# LRFN1 (Leucine-rich repeat and fibronectin type III domain-containing protein 1) in Homo sapiens

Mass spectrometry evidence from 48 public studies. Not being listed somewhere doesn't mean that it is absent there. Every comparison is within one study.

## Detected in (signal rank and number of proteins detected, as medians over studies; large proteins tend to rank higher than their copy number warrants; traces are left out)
iPSC-derived neural stem cells (Homo sapiens with Dengue virus)	#320 of 1500 (1 study)
iPSC-derived neural stem cells (Homo sapiens with Zika virus)	#330 of 1500 (1 study)
iPSC-derived neural stem cells	#420 of 1500 (1 study)
induced neurons	#2600 of 7800 (2 studies, 2200 to 3100)
iPSC-derived cortical neurons	#2700 of 4600 (1 study)
Flp-In T-REx 293 cells	#3800 of 8300 (1 study)
D283 Med cells	#4200 of 9600 (1 study)
iPSC-derived neurons	#3900 of 8100 (3 studies, 2800 to 4000)
prefrontal cortex	#4500 of 8500 (1 study)
Mast97 cells	#4800 of 8700 (1 study)
KCNR cells	#4900 of 8700 (1 study)
SH-SY5Y cells	#5000 of 8700 (1 study)
HEK293 cells	#4700 of 7400 (6 studies, 3200 to 6000)
MAST109 cells	#5200 of 8700 (1 study)
T-REx-293 cells	#5300 of 8900 (1 study)
HAP1 cells	#4800 of 7100 (1 study)
iPSC-derived dopaminergic neurons	#5400 of 8800 (1 study)
HEK293T cells	#5100 of 7900 (4 studies, 3100 to 6900)
medulloblastoma	#5300 of 8200 (1 study)
medulloblastoma tumor	#5300 of 8300 (1 study)
PANC-1 cells	#5400 of 8400 (1 study)
hippocampal graft (Homo sapiens with Mus musculus)	#5300 of 7600 (1 study)
cerebral organoids	#5400 of 7800 (1 study)

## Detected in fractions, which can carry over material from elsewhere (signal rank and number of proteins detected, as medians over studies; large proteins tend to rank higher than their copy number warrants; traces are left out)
REH cells, cell surface	#370 of 2300 (1 study)
PANC-1 cells, cell surface	#360 of 1400 (1 study)
MIA PaCa-2 cells, cell surface	#350 of 1300 (1 study)
T128 cells, cell surface	#520 of 2800 (1 study)
LNCaP cells, extracellular vesicles	#770 of 3800 (1 study)
SUP-B15 cells, cell surface	#640 of 2300 (1 study)

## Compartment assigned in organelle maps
plasma membrane	HEK293 cells, iNeurons

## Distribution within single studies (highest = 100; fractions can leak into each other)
REH cells cell surface 100, SUP-B15 cells cell surface 44, TOM-1 cells cell surface 33, BV-173 cells cell surface 11, down to KOPN-8 cells cell surface 3
ALL-SIL cells 100, RPMI-8402 cells 75, TALL-104 cells 72, P12-ICHIKAWA cells 72, down to COG-LL-402h cells 30

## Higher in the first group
10-week cortical organoids differentiated from human induced pluripotent stem cells vs human induced pluripotent stem cells (UCLiOO017-A-1 line); cortical organoids (IDMA medium) vs undifferentiated iPSCs: quantified only in IDMA organoid (n=3)
extracellular vesicles from human HEK-293T cells; TSPAN2 overexpression vs CD63 overexpression: 1.8× (n=3)
human hiPSC-derived Ngn2-induced neurons vs human hiPSCs; Ngn2-induced neurons (18 days) vs hiPSCs: quantified only in iN neurons (n=2)
H9 human embryonic stem cells differentiating into induced neurons by NGN2 induction; day 1 vs day 0 of neuronal differentiation: 12× (n=2)
H9 human embryonic stem cells differentiating into induced neurons by NGN2 induction; day 2 vs day 0 of neuronal differentiation: 14× (n=2)
H9 human embryonic stem cells differentiating into induced neurons by NGN2 induction; day 4 vs day 0 of neuronal differentiation: 14× (n=2)
H9 human embryonic stem cells differentiating into induced neurons by NGN2 induction; day 6 vs day 0 of neuronal differentiation: 12× (n=2); this study has 3 more such comparisons
human iPSC-derived cells carrying doxycycline-inducible NGN2, cultured feeder-free; day 7 of neuronal induction vs undifferentiated iPSCs: 17× (n=3)
human iPSC-derived cells carrying doxycycline-inducible NGN2, cultured feeder-free; day 14 of neuronal induction vs undifferentiated iPSCs: 20× (n=3)
human KOLF2.1J iPSCs differentiated into neurons in culture; day 3 of neuronal differentiation vs undifferentiated iPSCs: 55× (n=5)
human KOLF2.1J iPSCs differentiated into neurons in culture; day 7 of neuronal differentiation vs undifferentiated iPSCs: 46× (n=5)
human KOLF2.1J iPSCs differentiated into neurons in culture; day 10 of neuronal differentiation vs undifferentiated iPSCs: 30× (n=5)
human KOLF2.1J iPSCs differentiated into neurons in culture; day 14 of neuronal differentiation vs undifferentiated iPSCs: 30× (n=5); this study has 2 more such comparisons
human NGN3-inducible iPSC-derived neurons (NGN3m line) differentiated in culture; day 5 vs day 3 of doxycycline-induced NGN3 differentiation: 2.6× (n=3)

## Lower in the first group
human HCT116 cells with auxin-inducible degron-tagged UPF1; auxin-induced UPF1 depletion (15 h) vs DMSO: 1.7× (n=5)
human HCT116 cells with auxin-inducible degron-tagged UPF1; auxin-induced UPF1 depletion (18 h) vs DMSO: 2.3× (n=5)
human HCT116 cells with auxin-inducible degron-tagged UPF1; auxin-induced UPF1 depletion (24 h) vs DMSO: 3.4× (n=4)
human HEK293 cells; COX6B1 knockout vs wild type: 2.2× (n=3)
human HEK293T cells; MG132 vs DMSO in complete medium: 1.9× (n=4)
human HEK293T cells; MG132 vs DMSO in cysteine-free medium: 1.6× (n=4)
human iPSC-derived (KOLF2.1J) neurons differentiated for 21 days; HSV-1 (MOI 1, 5 days) vs mock infection: 1.5× (n=3)
human PANC-1 pancreatic cancer cells; RMC-7977 (168 h) vs DMSO: 1.9× (n=3)
laser-microdissected grey matter of temporal cortex from human post-mortem brain; semantic dementia vs non-demented controls: 1.6× (n=22)
human U251 glioblastoma cells under continuous temozolomide treatment; temozolomide for 6 days vs untreated: quantified only in Day 0 (n=5)
human U251 glioblastoma cells under continuous temozolomide treatment; temozolomide for 10 days vs untreated: 2.5× (n=5)
human U251 glioblastoma cells under continuous temozolomide treatment; temozolomide for 21 days vs untreated: 1.7× (n=5)

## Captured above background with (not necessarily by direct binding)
cell surface of human 293T cells; biotinylated glycoproteins vs non-biotinylated background, parental cells: 82× (n=4)
cell surface of human 293T cells; biotinylated glycoproteins vs non-biotinylated background, TECPR2 mutant cells: 460× (n=4)
streptavidin pull-downs from patient-derived glioblastoma culture U3017MG; surface-biotinylated capture vs control capture, hypoxia: quantified only in Surface hypoxia (n=3)

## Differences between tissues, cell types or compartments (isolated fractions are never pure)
Homo sapiens A549 cells; late vs early endosomes, infected without amphotericin B: 1.7× lower (n=3)
Homo sapiens cell surface; RS4;11 B-ALL cells vs EBV B lymphoblastoid cells: quantified only in RS4;11 (n=3)

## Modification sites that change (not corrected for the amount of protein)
S674 phosphorylation (Q9P244): human ML-1 cells; 10% serum (10 min) vs untreated: 52× lower (n=4)
S731 phosphorylation (Q9P244): human pluripotent stem cells differentiating into cerebral organoids; 8 days vs 0 min of differentiation: 2.2× higher (n=4)
T686 phosphorylation (Q9P244): human ML-1 cells; 10% serum (10 min) vs untreated: 2.4× higher (n=4)